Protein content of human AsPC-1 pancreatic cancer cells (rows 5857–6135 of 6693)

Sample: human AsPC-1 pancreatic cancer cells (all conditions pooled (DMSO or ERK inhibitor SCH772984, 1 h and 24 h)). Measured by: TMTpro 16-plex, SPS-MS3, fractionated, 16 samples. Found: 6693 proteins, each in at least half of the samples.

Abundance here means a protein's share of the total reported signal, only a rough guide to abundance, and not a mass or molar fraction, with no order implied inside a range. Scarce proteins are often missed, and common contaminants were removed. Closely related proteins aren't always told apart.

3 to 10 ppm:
• AASS, Alpha-aminoadipic semialdehyde synthase, mitochondrial
• ABRAXAS1, BRCA1-A complex subunit Abraxas 1
• ABTB2, Ankyrin repeat and BTB/POZ domain-containing protein 2
• AGAP2, Arf-GAP with GTPase, ANK repeat and PH domain-containing protein 2
• AKAP17A, A-kinase anchor protein 17A
• AKR1B10, Aldo-keto reductase family 1 member B10
• ALS2CL, ALS2 C-terminal-like protein
• ANAPC16, Anaphase-promoting complex subunit 16
• AOC1, Diamine oxidase [copper-containing]
• AP4B1, AP-4 complex subunit beta-1
• ARL6IP6, ADP-ribosylation factor-like protein 6-interacting protein 6
• ASXL2, Putative Polycomb group protein ASXL2
• BCL2L15, Bcl-2-like protein 15
• CA9, Carbonic anhydrase 9
• CARD6, Caspase recruitment domain-containing protein 6
• CCDC28A, Coiled-coil domain-containing protein 28A
• CCNB2, G2/mitotic-specific cyclin-B2
• CCNYL1, Cyclin-Y-like protein 1
• CDC25C, M-phase inducer phosphatase 3
• CDK11A, Cyclin-dependent kinase 11A
• CHCHD10, Coiled-coil-helix-coiled-coil-helix domain-containing protein 10, mitochondrial
• CIC, Protein capicua homolog
• CIZ1, Cip1-interacting zinc finger protein
• CKAP2L, Cytoskeleton-associated protein 2-like
• COA5, Cytochrome c oxidase assembly factor 5
• COL6A2, Collagen alpha-2(VI) chain
• COMMD1, COMM domain-containing protein 1
• CRADD, Death domain-containing protein CRADD
• CSNK1G3, Casein kinase I isoform gamma-3
• CSPP1, Centrosome and spindle pole-associated protein 1
• CUTC, Copper homeostasis protein cutC homolog
• CYP2W1, Cytochrome P450 2W1
• DAXX, Death domain-associated protein 6
• DCAF11, DDB1- and CUL4-associated factor 11
• DCAF16, DDB1- and CUL4-associated factor 16
• DEGS1, Sphingolipid delta(4)-desaturase DES1
• DERPC, Decreased expression in renal and prostate cancer protein
• DLC1, Rho GTPase-activating protein 7
• DPH1, 2-(3-amino-3-carboxypropyl)histidine synthase subunit 1
• DTNB, Dystrobrevin beta
• DYRK1A, Dual specificity tyrosine-phosphorylation-regulated kinase 1A
• DYRK1B, Dual specificity tyrosine-phosphorylation-regulated kinase 1B
• EDEM2, ER degradation-enhancing alpha-mannosidase-like protein 2
• EID2, EP300-interacting inhibitor of differentiation 2
• ENG, Endoglin
• EPC1, Enhancer of polycomb homolog 1
• ERCC6, DNA excision repair protein ERCC-6
• ESRRA, Steroid hormone receptor ERR1
• FAM8A1, Protein FAM8A1
• FBXL19, F-box/LRR-repeat protein 19
• FERRY3, Ferry endosomal RAB5 effector complex subunit 3
• FREM2, FRAS1-related extracellular matrix protein 2
• GPBP1, Vasculin
• GPCPD1, Glycerophosphocholine phosphodiesterase GPCPD1
• GPS2, G protein pathway suppressor 2
• HAUS3, HAUS augmin-like complex subunit 3
• HOMER1, Homer protein homolog 1
• HOXB6, Homeobox protein Hox-B6
• HPS1, BLOC-3 complex member HPS1
• HSCB, Iron-sulfur cluster co-chaperone protein HscB
• IDNK, Probable gluconokinase
• IFT22, Intraflagellar transport protein 22 homolog
• IGFBP4, Insulin-like growth factor-binding protein 4
• IL2RG, Cytokine receptor common subunit gamma
• ING2, Inhibitor of growth protein 2
• INTS15, Integrator complex subunit 15
• JADE2, E3 ubiquitin-protein ligase Jade-2
• KBTBD4, Kelch repeat and BTB domain-containing protein 4
• KHK, Ketohexokinase
• KLHDC4, Kelch domain-containing protein 4
• KLHL36, Kelch-like protein 36
• KLK11, Kallikrein-11
• LONP2, Lon protease homolog 2, peroxisomal
• LSM3, U6 snRNA-associated Sm-like protein LSm3
• LTO1, Protein LTO1 homolog
• MAP3K11, Mitogen-activated protein kinase kinase kinase 11
• MAPKAPK5, MAP kinase-activated protein kinase 5
• MAST3, Microtubule-associated serine/threonine-protein kinase 3
• MCF2L, Guanine nucleotide exchange factor DBS
• MED13, Mediator of RNA polymerase II transcription subunit 13
• MED13L, Mediator of RNA polymerase II transcription subunit 13-like
• METAP1D, Methionine aminopeptidase 1D, mitochondrial
• METTL8, tRNA N(3)-cytidine methyltransferase METTL8, mitochondrial
• MFSD6, Major facilitator superfamily domain-containing protein 6
• MIF4GD, MIF4G domain-containing protein
• MLXIP, MLX-interacting protein
• MMADHC, Cobalamin trafficking protein CblD
• MOB3A, MOB kinase activator 3A
• MTRF1L, Peptide chain release factor 1-like, mitochondrial
• NHLRC3, NHL repeat-containing protein 3
• NRIP1, Nuclear receptor-interacting protein 1
• PARP12, Protein mono-ADP-ribosyltransferase PARP12
• PBLD, Phenazine biosynthesis-like domain-containing protein
• PCTP, Phosphatidylcholine transfer protein
• PEX2, Peroxisome biogenesis factor 2
• PHF1, PHD finger protein 1
• PI4K2B, Phosphatidylinositol 4-kinase type 2-beta
• PIP4P1, Type 1 phosphatidylinositol 4,5-bisphosphate 4-phosphatase
• PIP5K1A, Phosphatidylinositol 4-phosphate 5-kinase type-1 alpha
• PKMYT1, Membrane-associated tyrosine- and threonine-specific cdc2-inhibitory kinase
• PLD2, Phospholipase D2
• PLXNB1, Plexin-B1
• PPP1CC, Serine/threonine-protein phosphatase PP1-gamma catalytic subunit
• PPP2R5B, Serine/threonine-protein phosphatase 2A 56 kDa regulatory subunit beta isoform
• PRKCZ, Protein kinase C zeta type
• PRR12, Proline-rich protein 12
• RAB2B, Ras-related protein Rab-2B
• RABIF, Guanine nucleotide exchange factor MSS4
• RAD51AP1, RAD51-associated protein 1
• RASA2, Ras GTPase-activating protein 2
• RBL2, Retinoblastoma-like protein 2
• RFXAP, Regulatory factor X-associated protein
• RNF167, E3 ubiquitin-protein ligase RNF167
• RNF185, E3 ubiquitin-protein ligase RNF185
• RNF39, RING finger protein 39
• SEC14L4/SEC14L6, SEC14-like protein 4
• SEPSECS, O-phosphoseryl-tRNA(Sec) selenium transferase
• SFXN2, Sideroflexin-2
• SH3TC1, SH3 domain and tetratricopeptide repeat-containing protein 1
• SLC25A44, Solute carrier family 25 member 44
• SLC37A1, Glucose-6-phosphate exchanger SLC37A1
• SLC39A1, Zinc transporter ZIP1
• SMAD2, Mothers against decapentaplegic homolog 2
• SMAP2, Stromal membrane-associated protein 2
• SPIRE1, Protein spire homolog 1
• SUPT7L, STAGA complex 65 subunit gamma
• SYBU, Syntabulin
• TADA1, Transcriptional adapter 1
• TAF8, Transcription initiation factor TFIID subunit 8
• TCF12, Transcription factor 12
• TDRD3, Tudor domain-containing protein 3
• TMC5, Transmembrane channel-like protein 5
• TMCO3, Transmembrane and coiled-coil domain-containing protein 3
• TMEM132A, Transmembrane protein 132A
• TMEM179B, Transmembrane protein 179B
• TMEM185B/TMEM185A, Transmembrane protein 185B
• TMEM63A, Mechanosensitive cation channel TMEM63A
• TMUB1, Transmembrane and ubiquitin-like domain-containing protein 1
• TRIM14, Tripartite motif-containing protein 14
• TRPM4, Transient receptor potential cation channel subfamily M member 4
• TRPS1, Zinc finger transcription factor Trps1
• TRUB2, Pseudouridylate synthase TRUB2, mitochondrial
• TSEN2, tRNA-splicing endonuclease subunit Sen2
• TSR3, 18S rRNA aminocarboxypropyltransferase
• TVP23B/TVP23C, Golgi apparatus membrane protein TVP23 homolog B
• TYSND1, Peroxisomal leader peptide-processing protease
• UBXN8, UBX domain-containing protein 8
• USP1, Ubiquitin carboxyl-terminal hydrolase 1
• VKORC1, Vitamin K epoxide reductase complex subunit 1
• VPS13B, Intermembrane lipid transfer protein VPS13B
• WDR83, WD repeat domain-containing protein 83
• WDSUB1, WD repeat, SAM and U-box domain-containing protein 1
• YIPF6, Protein YIPF6
• ZER1, Protein zer-1 homolog
• ZFYVE26, Zinc finger FYVE domain-containing protein 26
• ZNF768, Zinc finger protein 768
• ZYG11B, Protein zyg-11 homolog B

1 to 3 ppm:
• ABCG1, ATP-binding cassette sub-family G member 1
• ACTR6, Actin-related protein 6
• ACY3, N-acyl-aromatic-L-amino acid amidohydrolase (carboxylate-forming)
• AGTRAP, Type-1 angiotensin II receptor-associated protein
• ANKRD22, Ankyrin repeat domain-containing protein 22
• ANKRD39, Ankyrin repeat domain-containing protein 39
• ARB2A, Cotranscriptional regulator ARB2A
• ASH1L, Histone-lysine N-methyltransferase ASH1L
• ATRN, Attractin
• B4GALT5, Beta-1,4-galactosyltransferase 5
• BANP, Protein BANP
• BLOC1S2, Biogenesis of lysosome-related organelles complex 1 subunit 2
• BRAF, Serine/threonine-protein kinase B-raf
• BSCL2, Seipin
• CACFD1, Calcium channel flower homolog
• CDC26, Anaphase-promoting complex subunit CDC26
• CDR2, Cerebellar degeneration-related protein 2
• CENPQ, Centromere protein Q
• CHCHD1, Small ribosomal subunit protein mS37
• CHMP6, Charged multivesicular body protein 6
• CNST, Consortin
• COA1, Cytochrome c oxidase assembly factor 1 homolog
• CRELD1, Protein disulfide isomerase CRELD1
• DHRSX, Polyprenol dehydrogenase
• DMXL1, DmX-like protein 1
• DNAJA4, DnaJ homolog subfamily A member 4
• DNAJC25, DnaJ homolog subfamily C member 25
• DPY19L4, Probable C-mannosyltransferase DPY19L4
• DSG3, Desmoglein-3
• E4F1, Transcription factor E4F1
• EIF1B, Eukaryotic translation initiation factor 1b
• EIF5A2, Eukaryotic translation initiation factor 5A-2
• ELFN2, Protein phosphatase 1 regulatory subunit 29
• ELP5, Elongator complex protein 5
• ERG28, Ergosterol biosynthetic protein 28 homolog
• ETS1, Protein C-ets-1
• FAM185A, Protein FAM185A
• FBXL12, F-box/LRR-repeat protein 12
• FHIP1B, FHF complex subunit HOOK-interacting protein 1B
• FOXJ3, Forkhead box protein J3
• GDAP2, Ganglioside-induced differentiation-associated protein 2
• GDPGP1, GDP-D-glucose phosphorylase 1
• GLYCTK, Glycerate kinase
• GMEB1, Glucocorticoid modulatory element-binding protein 1
• GTF2A2, Transcription initiation factor IIA subunit 2
• HDAC10, Polyamine deacetylase HDAC10
• HFE, Hereditary hemochromatosis protein
• HMGXB4, HMG domain-containing protein 4
• ICOSLG, ICOS ligand
• IFT20, Intraflagellar transport protein 20 homolog
• JMJD7, Bifunctional peptidase and (3S)-lysyl hydroxylase JMJD7
• KLF10, Krueppel-like factor 10
• LIG4, DNA ligase 4
• LLPH, Protein LLP homolog
• MAFK, Transcription factor MafK
• MAML2, Mastermind-like protein 2
• MAPK7, Mitogen-activated protein kinase 7
• MAPKBP1, Mitogen-activated protein kinase-binding protein 1
• MARCHF6, E3 ubiquitin-protein ligase MARCHF6
• MED18, Mediator of RNA polymerase II transcription subunit 18
• MED19, Mediator of RNA polymerase II transcription subunit 19
• MITD1, MIT domain-containing protein 1
• MRPL18, Large ribosomal subunit protein uL18m
• NCKIPSD, NCK-interacting protein with SH3 domain
• NDFIP2, NEDD4 family-interacting protein 2
• NEK6, Serine/threonine-protein kinase Nek6
• NOVA2, RNA-binding protein Nova-2
• NR2F6, Nuclear receptor subfamily 2 group F member 6
• NXT2, NTF2-related export protein 2
• PANX1, Pannexin-1
• PCBP4, Poly(rC)-binding protein 4
• PHF21A, PHD finger protein 21A
• PIGH, Phosphatidylinositol N-acetylglucosaminyltransferase subunit H
• PIK3CA, Phosphatidylinositol 4,5-bisphosphate 3-kinase catalytic subunit alpha isoform
• PLPP1, Phospholipid phosphatase 1
• PLPP2, Phospholipid phosphatase 2
• PLSCR4, Phospholipid scramblase 4
• PNPLA2, Patatin-like phospholipase domain-containing protein 2
• POC5, Centrosomal protein POC5
• PPIP5K1, Inositol hexakisphosphate and diphosphoinositol-pentakisphosphate kinase 1
• PUS10, tRNA pseudouridine synthase Pus10
• PWWP2A, PWWP domain-containing protein 2A
• RASSF1, Ras association domain-containing protein 1
• RBMX2, RNA-binding motif protein, X-linked 2
• RC3H1, Roquin-1
• REXO1, RNA exonuclease 1 homolog
• RFX5, DNA-binding protein RFX5
• RIC8B, Chaperone Ric-8B
• RNF121/RNF175, E3 ubiquitin ligase RNF121
• RNF34, E3 ubiquitin-protein ligase RNF34
• RPP14, Ribonuclease P protein subunit p14
• SELENOT, Thioredoxin reductase-like selenoprotein T
• SLC16A5, Monocarboxylate transporter 6
• SLC23A2, Solute carrier family 23 member 2
• SLC67A1, Solute carrier family 67 member A1
• SMPD2, Sphingomyelin phosphodiesterase 2
• SNX11, Sorting nexin-11
• STX2, Syntaxin-2
• STYX, Serine/threonine/tyrosine-interacting protein
• TIPIN, TIMELESS-interacting protein
• TLCD3A, TLC domain-containing protein 3A
• TM7SF3, Transmembrane 7 superfamily member 3
• TMC7, Transmembrane channel-like protein 7
• TMEM168, Transmembrane protein 168
• TMEM176A, Transmembrane protein 176A
• TMEM38B, Trimeric intracellular cation channel type B
• TNFRSF10D, Tumor necrosis factor receptor superfamily member 10D
• TNRC18, Trinucleotide repeat-containing gene 18 protein
• TRIM38, E3 ubiquitin-protein ligase TRIM38
• TSPAN14, Tetraspanin-14
• TYW3, tRNA wybutosine-synthesizing protein 3 homolog
• UBE2B, Ubiquitin-conjugating enzyme E2 B
• UBE3B, Ubiquitin-protein ligase E3B
• UGGT2, UDP-glucose:glycoprotein glucosyltransferase 2
• VPS37C, Vacuolar protein sorting-associated protein 37C
• YRDC, Threonylcarbamoyl-AMP synthase
• ZCCHC4, rRNA N(6)-adenosine-methyltransferase ZCCHC4
• ZNF143, Zinc finger protein 143
• ZNF292, Zinc finger protein 292
• ZNF48, Zinc finger protein 48
• ZNF609, Zinc finger protein 609
• ZNF740, Zinc finger protein 740